Title: CTPS1 CTP synthase, Chlorocebus sabaeus [A0A0D9S7M1]

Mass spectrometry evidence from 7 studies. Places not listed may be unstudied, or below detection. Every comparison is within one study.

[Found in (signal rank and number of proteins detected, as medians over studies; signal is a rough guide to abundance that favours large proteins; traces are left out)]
Vero E6 cells (Chlorocebus sabaeus with Severe acute respiratory syndrome coronavirus 2) [no. 340 of 2900 (6 studies, 110 to 1800)]
COS-7 cells [no. 590 of 7900 (1 study)]
Vero E6 cells [no. 580 of 5100 (2 studies, 260 to 910)]